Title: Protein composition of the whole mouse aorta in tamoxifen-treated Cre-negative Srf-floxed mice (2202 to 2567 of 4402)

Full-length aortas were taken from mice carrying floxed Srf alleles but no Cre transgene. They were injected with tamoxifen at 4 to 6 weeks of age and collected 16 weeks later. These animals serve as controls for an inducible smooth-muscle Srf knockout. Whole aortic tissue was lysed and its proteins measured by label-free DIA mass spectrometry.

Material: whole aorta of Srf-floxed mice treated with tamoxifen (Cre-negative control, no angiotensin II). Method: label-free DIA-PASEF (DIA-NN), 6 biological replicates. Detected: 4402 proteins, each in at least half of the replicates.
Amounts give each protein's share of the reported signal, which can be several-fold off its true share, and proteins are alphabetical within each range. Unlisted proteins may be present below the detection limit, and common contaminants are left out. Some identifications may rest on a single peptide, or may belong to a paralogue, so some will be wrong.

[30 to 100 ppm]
- 4931406C07Rik (Isoform of Q91V76, RIKEN cDNA 4931406C07 gene)
- Aacs (Acetoacetyl-CoA synthetase)
- Acap2 (Arf-GAP with coiled-coil, ANK repeat and PH domain-containing protein 2)
- Acin1 (Apoptotic chromatin condensation inducer in the nucleus)
- Acss2 (Acetyl-coenzyme A synthetase, cytoplasmic)
- Acyp2 (Acylphosphatase-2)
- Adam10 (Disintegrin and metalloproteinase domain-containing protein 10)
- Adamtsl5 (ADAMTS-like 5)
- Adpgk (ADP-dependent glucokinase)
- Aldh1l2 (Mitochondrial 10-formyltetrahydrofolate dehydrogenase)
- Anp32e (Acidic leucine-rich nuclear phosphoprotein 32 family member E)
- Ap1g1 (AP-1 complex subunit gamma-1)
- Arhgap17 (Rho GTPase-activating protein 17)
- Arhgdib (Rho GDP-dissociation inhibitor 2)
- Arhgef12 (Rho guanine nucleotide exchange factor 12)
- Arhgef17 (Rho guanine nucleotide exchange factor 17)
- Arl1 (ADP-ribosylation factor-like protein 1)
- Armc8 (Armadillo repeat-containing protein 8)
- Art3 (Ecto-ADP-ribosyltransferase 3)
- Asap2 (Arf-GAP with SH3 domain, ANK repeat and PH domain-containing protein 2)
- Ascc3 (Activating signal cointegrator 1 complex subunit 3)
- Atf7 (Cyclic AMP-dependent transcription factor ATF-7)
- Atp13a1 (Endoplasmic reticulum transmembrane helix translocase)
- Atp2b1 (Plasma membrane calcium-transporting ATPase 1)
- Atp6v1g1 (V-type proton ATPase subunit G 1)
- Atp9b (Probable phospholipid-transporting ATPase IIB)
- Atxn10 (Ataxin-10)
- Atxn2 (Ataxin-2)
- Babam2 (BRISC and BRCA1-A complex member 2)
- Bak1 (Bcl-2 homologous antagonist/killer)
- Bcar1 (Breast cancer anti-estrogen resistance protein 1)
- Bin1 (Myc box-dependent-interacting protein 1)
- Bltp3b (Bridge-like lipid transfer protein family member 3B)
- Bmp1 (Bone morphogenetic protein 1)
- Bola2 (BolA-like protein 2)
- Bzw1 (eIF5-mimic protein 2)
- C1qc (Complement C1q subcomponent subunit C)
- Cad (Multifunctional protein CAD)
- Carm1 (Histone-arginine methyltransferase CARM1)
- Cars2 (Probable cysteine--tRNA ligase, mitochondrial)
- Cask (Peripheral plasma membrane protein CASK)
- Cbx1 (Chromobox protein homolog 1)
- Cbx5 (Chromobox protein homolog 5)
- Cc2d1b (Coiled-coil and C2 domain-containing protein 1B)
- Ccar2 (Cell cycle and apoptosis regulator protein 2)
- Cd14 (Monocyte differentiation antigen CD14)
- Cd82 (CD82 antigen)
- Cdc42bpa (Serine/threonine-protein kinase MRCK alpha)
- Cdc42ep4 (Cdc42 effector protein 4)
- Clasp2 (CLIP-associating protein 2)
- Clns1a (Methylosome subunit pICln)
- Clpp (ATP-dependent Clp protease proteolytic subunit, mitochondrial)
- Cnot1 (CCR4-NOT transcription complex subunit 1)
- Cnp (2',3'-cyclic-nucleotide 3'-phosphodiesterase)
- Col6a5 (Collagen alpha-5(VI) chain)
- Colgalt1 (Procollagen galactosyltransferase 1)
- Commd2 (COMM domain-containing protein 2)
- Copg2 (Coatomer subunit gamma-2)
- Coro1a (Coronin-1A)
- Coro7 (Coronin-7)
- Cox7a1 (Cytochrome c oxidase subunit 7A1, mitochondrial)
- Cryz (Quinone oxidoreductase)
- Cse1l (Exportin-2)
- Csnk1a1 (Casein kinase I isoform alpha)
- Ctc1 (CST complex subunit CTC1)
- Ctnnal1 (Alpha-catulin)
- Ctnnbl1 (Beta-catenin-like protein 1)
- Ctps1 (CTP synthase 1)
- Cul1 (Cullin-1)
- Daam1 (Disheveled-associated activator of morphogenesis 1)
- Dapk2 (Death-associated protein kinase 2)
- Dcaf11 (DDB1- and CUL4-associated factor 11)
- Dcxr (L-xylulose reductase)
- Ddx19a (ATP-dependent RNA helicase DDX19A)
- Dhdh (Trans-1,2-dihydrobenzene-1,2-diol dehydrogenase)
- Diaph1 (Protein diaphanous homolog 1)
- Dnaja3 (DnaJ homolog subfamily A member 3, mitochondrial)
- Dpm1 (Dolichol-phosphate mannosyltransferase subunit 1)
- Dpp8 (Dipeptidyl peptidase 8)
- Dstyk (Dual serine/threonine and tyrosine protein kinase)
- Dynll2 (Dynein light chain 2, cytoplasmic)
- Ece1 (Endothelin-converting enzyme 1)
- Ech1 (Delta(3,5)-Delta(2,4)-dienoyl-CoA isomerase, mitochondrial)
- Echdc2 (Enoyl-CoA hydratase domain-containing protein 2, mitochondrial)
- Eed (Polycomb protein EED)
- Eftud2 (116 kDa U5 small nuclear ribonucleoprotein component)
- Eif4b (Eukaryotic translation initiation factor 4B)
- Eif5 (Eukaryotic translation initiation factor 5)
- Elp1 (Elongator complex protein 1)
- Emc2 (ER membrane protein complex subunit 2)
- Emc4 (ER membrane protein complex subunit 4)
- Eno2 (Gamma-enolase)
- Eno3 (Beta-enolase)
- Epb41l1 (Band 4.1-like protein 1)
- Ephb2 (Ephrin type-B receptor 2)
- Epn1 (Epsin-1)
- Ergic2 (Endoplasmic reticulum-Golgi intermediate compartment protein 2)
- Ergic3 (Endoplasmic reticulum-Golgi intermediate compartment protein 3)
- Ermp1 (Endoplasmic reticulum metallopeptidase 1)
- Evc (EvC complex member EVC)
- Exo1 (Exonuclease 1)
- Exoc8 (Exocyst complex component 8)
- Exosc10 (Exosome complex component 10)
- Fahd1 (Oxaloacetate tautomerase FAHD1, mitochondrial)
- Fam114a1 (Protein Noxp20)
- Fcho2 (F-BAR domain only protein 2)
- Fdx2 (Ferredoxin-2, mitochondrial)
- Foxc1 (Forkhead box protein C1)
- Frmd8 (FERM domain-containing protein 8)
- Fry (Protein furry homolog)
- Gabarap (Gamma-aminobutyric acid receptor-associated protein)
- Gak (Cyclin-G-associated kinase)
- Galnt1 (Polypeptide N-acetylgalactosaminyltransferase 1)
- Gatad2b (Transcriptional repressor p66-beta)
- Gba1 (Lysosomal acid glucosylceramidase)
- Gcn1 (Stalled ribosome sensor GCN1)
- Gcsh (Glycine cleavage system H protein, mitochondrial)
- Gfer (FAD-linked sulfhydryl oxidase ALR)
- Gja1 (Gap junction alpha-1 protein)
- Glipr2 (Golgi-associated plant pathogenesis-related protein 1)
- Gls (Glutaminase kidney isoform, mitochondrial)
- Golga3 (Golgin subfamily A member 3)
- Golgb1 (Golgi autoantigen, golgin subfamily b, macrogolgin 1)
- Gorasp2 (Golgi reassembly-stacking protein 2)
- Gosr1 (Golgi SNAP receptor complex member 1)
- Gpaa1 (GPI-anchor transamidase component GPAA1)
- Gpd1 (Glycerol-3-phosphate dehydrogenase [NAD(+)], cytoplasmic)
- Grpel1 (GrpE protein homolog 1, mitochondrial)
- Gsk3b (Glycogen synthase kinase-3 beta)
- Gstm7 (Glutathione S-transferase Mu 7)
- Gulp1 (PTB domain-containing engulfment adapter protein 1)
- Hdgf (Hepatoma-derived growth factor)
- Hdhd3 (Haloacid dehalogenase-like hydrolase domain-containing protein 3)
- Hectd1 (E3 ubiquitin-protein ligase HECTD1)
- Hm13 (Signal peptide peptidase)
- Hmbs (Porphobilinogen deaminase)
- Hmga1 (High mobility group protein HMG-I/HMG-Y)
- Hras (GTPase HRas)
- Hsdl2 (Hydroxysteroid dehydrogenase-like protein 2)
- Ifi47 (GTP-binding protein)
- Igfbp5 (Insulin-like growth factor-binding protein 5)
- Ighg2c (Isoform of F6TQW2, Immunoglobulin heavy constant gamma 2C)
- Ighv1-81 (Immunoglobulin heavy variable 1-81)
- Iglv1 (Immunoglobulin lambda variable 1)
- Impdh2 (Inosine-5'-monophosphate dehydrogenase 2)
- Inhca (Inhibitor of carbonic anhydrase)
- Inppl1 (Phosphatidylinositol 3,4,5-trisphosphate 5-phosphatase 2)
- Iqsec1 (IQ motif and SEC7 domain-containing protein 1)
- Itga2 (Integrin alpha-2)
- Itpa (Inosine triphosphate pyrophosphatase)
- Itprid2 (Protein ITPRID2)
- Kct2 (Keratinocyte-associated transmembrane protein 2)
- Kdsr (3-ketodihydrosphingosine reductase)
- Klhl41 (Kelch-like protein 41)
- Lamb1 (Laminin subunit beta-1)
- Lcmt1 (Leucine carboxyl methyltransferase 1)
- Lgals9 (Galectin-9)
- Lhpp (Phospholysine phosphohistidine inorganic pyrophosphate phosphatase)
- Lingo2 (Leucine-rich repeat and immunoglobulin-like domain-containing nogo receptor-interacting protein 2)
- Lsm7 (U6 snRNA-associated Sm-like protein LSm7)
- Lyplal1 (Lysophospholipase-like protein 1)
- Lyrm4 (LYR motif-containing protein 4)
- M6pr (Cation-dependent mannose-6-phosphate receptor)
- Map1s (Microtubule-associated protein 1S)
- Mark1 (Serine/threonine-protein kinase MARK1)
- Masp2 (Mannan-binding lectin serine protease 2)
- Mbl2 (Mannose-binding protein C)
- Mbp (Myelin basic protein)
- Me2 (NAD-dependent malic enzyme, mitochondrial)
- Mecr (Enoyl-[acyl-carrier-protein] reductase, mitochondrial)
- Meis2/Meis1 (Homeobox protein Meis2)
- Mgl2 (Macrophage galactose N-acetyl-galactosamine specific lectin 2 isoform i)
- Mif4gd (MIF4G domain-containing protein)
- Mipep (Isoform of A6H611, Mitochondrial intermediate peptidase)
- Mlycd (Malonyl-CoA decarboxylase, mitochondrial)
- Mpp7 (MAGUK p55 subfamily member 7)
- Mpv17 (Mitochondrial inner membrane protein Mpv17)
- Mpz (Myelin protein P0)
- Mtch1 (Mitochondrial carrier homolog 1)
- Mtnd1 (NADH-ubiquinone oxidoreductase chain 1)
- Mtnd4 (NADH-ubiquinone oxidoreductase chain 4)
- Mtr (Methionine synthase)
- Mtus2 (Microtubule-associated tumor suppressor candidate 2 homolog)
- Mtx1 (Metaxin-1)
- Myd88 (Myeloid differentiation primary response protein MyD88)
- Mydgf (Myeloid-derived growth factor)
- Myt1 (Myelin transcription factor 1)
- Naa15 (N-alpha-acetyltransferase 15, NatA auxiliary subunit)
- Nae1 (NEDD8-activating enzyme E1 regulatory subunit)
- Ncstn (Nicastrin)
- Ndufa7 (NADH dehydrogenase [ubiquinone] 1 alpha subcomplex subunit 7)
- Ndufb8 (NADH dehydrogenase [ubiquinone] 1 beta subcomplex subunit 8, mitochondrial)
- Ndufs8 (NADH dehydrogenase [ubiquinone] iron-sulfur protein 8, mitochondrial)
- Necap2 (Adaptin ear-binding coat-associated protein 2)
- Nenf (Neudesin)
- Nfs1 (Cysteine desulfurase)
- Nhsl2 (NHS-like protein 2)
- Nme1 (Nucleoside diphosphate kinase A)
- Nmi (N-myc-interactor)
- Nmral1 (NmrA-like family domain-containing protein 1)
- Nop56 (Nucleolar protein 56)
- Nop58 (Nucleolar protein 58)
- Notch3 (Neurogenic locus notch homolog protein 3)
- Npm3 (Nucleoplasmin-3)
- Nptn (Neuroplastin)
- Nras (GTPase NRas)
- Nrp1 (Neuropilin-1)
- Nudt16l1 (Tudor-interacting repair regulator protein)
- Nup205 (Nucleoporin 205)
- Nup37 (Nucleoporin Nup37)
- Nup62 (Nuclear pore glycoprotein p62)
- Nup98 (Nuclear pore complex protein Nup98-Nup96)
- Otud6b (Deubiquitinase OTUD6B)
- Pakap (PALM2-AKAP2 fusion protein)
- Palm (Paralemmin-1)
- Papss2 (Bifunctional 3'-phosphoadenosine 5'-phosphosulfate synthase 2)
- Pcyox1l (Prenylcysteine oxidase 1-like)
- Pcyt1a (Choline-phosphate cytidylyltransferase A)
- Pde5a (cGMP-specific 3',5'-cyclic phosphodiesterase)
- Pdgfd (Platelet-derived growth factor D)
- Pdlim2 (PDZ and LIM domain protein 2)
- Pdxdc1 (Pyridoxal-dependent decarboxylase domain-containing protein 1)
- Pea15 (Astrocytic phosphoprotein PEA-15)
- Pfdn6 (Prefoldin subunit 6)
- Pfkl (ATP-dependent 6-phosphofructokinase, liver type)
- Pi16 (Peptidase inhibitor 16)
- Pik3c2a (Phosphatidylinositol 4-phosphate 3-kinase C2 domain-containing subunit alpha)
- Plcb3 (1-phosphatidylinositol 4,5-bisphosphate phosphodiesterase beta-3)
- Plcg1 (1-phosphatidylinositol 4,5-bisphosphate phosphodiesterase gamma-1)
- Plod1 (Procollagen-lysine,2-oxoglutarate 5-dioxygenase 1)
- Pml (Protein PML)
- Pmpca (Mitochondrial-processing peptidase subunit alpha)
- Polr2f (DNA-directed RNA polymerases I, II, and III subunit RPABC2)
- Polr2i (DNA-directed RNA polymerase II subunit RPB9)
- Polr2l (DNA-directed RNA polymerases I, II, and III subunit RPABC5)
- Pon2 (Serum paraoxonase/arylesterase 2)
- Ppih (Peptidyl-prolyl cis-trans isomerase H)
- Ppl (Periplakin)
- Ppox (Protoporphyrinogen oxidase)
- Ppp2ca (Serine/threonine-protein phosphatase 2A catalytic subunit alpha isoform)
- Ppp3ca (Protein phosphatase 3 catalytic subunit alpha)
- Ppp3cb (Serine/threonine-protein phosphatase 2B catalytic subunit beta isoform)
- Ppt1 (Palmitoyl-protein thioesterase 1)
- Prorsd1 (Prolyl-tRNA synthetase associated domain-containing protein 1)
- Prpf6 (Pre-mRNA-processing factor 6)
- Prps1 (Ribose-phosphate pyrophosphokinase 1)
- Psma2 (Proteasome subunit alpha type-2)
- Psmf1 (Proteasome inhibitor PI31 subunit)
- Pspc1 (Paraspeckle component 1)
- Ptbp3 (Polypyrimidine tract-binding protein 3)
- Pter (N-acetyltaurine hydrolase)
- Ptpn23 (Tyrosine-protein phosphatase non-receptor type 23)
- Ptpn9 (Tyrosine-protein phosphatase non-receptor type 9)
- Ptpra (Isoform of P18052, Protein-tyrosine-phosphatase)
- Puf60 (Poly(U)-binding-splicing factor PUF60)
- Rab11fip5 (Rab11 family-interacting protein 5)
- Rab23 (Ras-related protein Rab-23)
- Rab32 (Ras-related protein Rab-32)
- Rab35 (Ras-related protein Rab-35)
- Rab3gap1 (Rab3 GTPase-activating protein catalytic subunit)
- Rab4b (Ras-related protein Rab-4B)
- Rab5b (Ras-related protein Rab-5B)
- Rab8a (Ras-related protein Rab-8A)
- Ralb (Ras-related protein Ral-B)
- Rasa3 (Ras GTPase-activating protein 3)
- Rasl12 (Ras-like protein family member 12)
- Rbm8a (RNA-binding protein 8A)
- Rbpms2 (RNA-binding protein with multiple splicing 2)
- Rbx1 (E3 ubiquitin-protein ligase RBX1)
- Rcc2 (Protein RCC2)
- Reck (Reversion-inducing cysteine-rich protein with Kazal motifs)
- Rela (Transcription factor p65)
- Rftn1 (Raftlin)
- Rida (2-iminobutanoate/2-iminopropanoate deaminase)
- Rigi (Antiviral innate immune response receptor RIG-I)
- Rilpl1 (RILP-like protein 1)
- Rimoc1 (RAB7A-interacting MON1-CCZ1 complex subunit 1)
- Rnf185 (E3 ubiquitin-protein ligase RNF185)
- Rnf7 (RING-box protein 2)
- Rps26 (Small ribosomal subunit protein eS26)
- Rps6ka1 (Ribosomal protein S6 kinase alpha-1)
- Rps6ka4 (Ribosomal protein S6 kinase alpha-4)
- Rrad (GTP-binding protein RAD)
- Safb (Scaffold attachment factor B1)
- Sar1a (Isoform of P36536, GTP-binding protein SAR1a)
- Sart3 (Spliceosome associated factor 3, U4/U6 recycling protein)
- Sbspon (Somatomedin-B and thrombospondin type-1 domain-containing protein)
- Scube3 (Signal peptide, CUB and EGF-like domain-containing protein 3)
- Sec24b (Sec24-related gene family, member B (S. cerevisiae))
- Serbp1 (SERPINE1 mRNA-binding protein 1)
- Serpinf1 (Pigment epithelium-derived factor)
- Shroom3 (Protein Shroom3)
- Slc25a10 (Mitochondrial dicarboxylate carrier)
- Slc44a1 (Choline transporter-like protein 1)
- Sltm (SAFB-like transcription modulator)
- Smarca2 (SWI/SNF-related matrix-associated actin-dependent regulator of chromatin subfamily A member 2)
- Smarca5 (SWI/SNF-related matrix-associated actin-dependent regulator of chromatin subfamily A member 5)
- Smarcb1 (SWI/SNF-related matrix-associated actin-dependent regulator of chromatin subfamily B member 1)
- Smarce1 (SWI/SNF-related matrix-associated actin-dependent regulator of chromatin subfamily E member 1)
- Smc3 (Structural maintenance of chromosomes protein 3)
- Smdt1 (Essential MCU regulator, mitochondrial)
- Smoc2 (SPARC-related modular calcium-binding protein 2)
- Smpd2 (Sphingomyelin phosphodiesterase 2)
- Snrpa1 (U2 small nuclear ribonucleoprotein A')
- Snx12 (Sorting nexin-12)
- Snx27 (Sorting nexin-27)
- Snx7 (Sorting nexin-7)
- Sort1 (Sortilin)
- Specc1 (Cytospin-B)
- Spp2 (Secreted phosphoprotein 24)
- Srp54 (Signal recognition particle subunit SRP54)
- Srrm2 (Serine/arginine repetitive matrix protein 2)
- Srsf11 (Serine and arginine-rich-splicing factor 11)
- Srsf9 (Serine/arginine-rich splicing factor 9)
- Ssbp1 (Single-stranded DNA-binding protein, mitochondrial)
- Ssh3 (Protein phosphatase Slingshot homolog 3)
- Stag1 (Cohesin subunit SA-1)
- Stat1 (Signal transducer and activator of transcription 1)
- Steap4 (Metalloreductase STEAP4)
- Stk26 (Serine/threonine-protein kinase 26)
- Stk3 (Serine/threonine-protein kinase 3)
- Sumf2 (Inactive C-alpha-formylglycine-generating enzyme 2)
- Supt16h (FACT complex subunit SPT16)
- Sync (Syncoilin)
- Syne2 (Nesprin-2)
- Tacc2 (Transforming acidic coiled-coil-containing protein 2)
- Tbc1d1 (TBC1 domain family member 1)
- Tbcb (Tubulin-folding cofactor B)
- Tbcd (Tubulin-specific chaperone D)
- Tbcel (Tubulin-specific chaperone cofactor E-like protein)
- Tbl1x (F-box-like/WD repeat-containing protein TBL1X)
- Tcerg1 (Transcription elongation regulator 1)
- Tcof1 (Treacle protein)
- Tgfbr3 (Transforming growth factor beta receptor type 3)
- Thyn1 (Thymocyte nuclear protein 1)
- Tm9sf4 (Transmembrane 9 superfamily member 4)
- Tmem11 (Transmembrane protein 11, mitochondrial)
- Tmem160 (Transmembrane protein 160)
- Tmtc3 (Protein O-mannosyl-transferase TMTC3)
- Tnpo3 (Transportin-3)
- Tom1l2 (TOM1-like protein 2)
- Tomm40 (Mitochondrial import receptor subunit TOM40 homolog)
- Tra2b (Transformer-2 protein homolog beta)
- Trappc11 (Trafficking protein particle complex subunit 11)
- Tubb1 (Tubulin beta-1 chain)
- Tusc3 (Dolichyl-diphosphooligosaccharide--protein glycosyltransferase subunit TUSC3)
- Twf2 (Twinfilin-2)
- Uaca (Uveal autoantigen with coiled-coil domains and ankyrin repeats)
- Uap1 (UDP-N-acetylhexosamine pyrophosphorylase)
- Ube2r2 (Ubiquitin-conjugating enzyme E2 R2)
- Ubtf (Nucleolar transcription factor 1)
- Ufd1 (Ubiquitin recognition factor in ER-associated degradation protein 1)
- Unc119b (Protein unc-119 homolog B)
- Uprt (Uracil phosphoribosyltransferase homolog)
- Uqcrh (Cytochrome b-c1 complex subunit 6, mitochondrial)
- Usp4 (Ubiquitin carboxyl-terminal hydrolase 4)
- Vit (Vitrin)
- Vps13c (Intermembrane lipid transfer protein VPS13C)
- Vps33b (Vacuolar protein sorting-associated protein 33B)
- Vti1b (Vesicle transport through interaction with t-SNAREs homolog 1B)
- Wbp2 (WW domain-binding protein 2)
- Wdr44 (WD repeat-containing protein 44)
- Wdr62 (WD repeat-containing protein 62)
- Wfs1 (Wolframin)
- Xpo7 (Exportin-7)
- Zfpl1 (Zinc finger protein-like 1)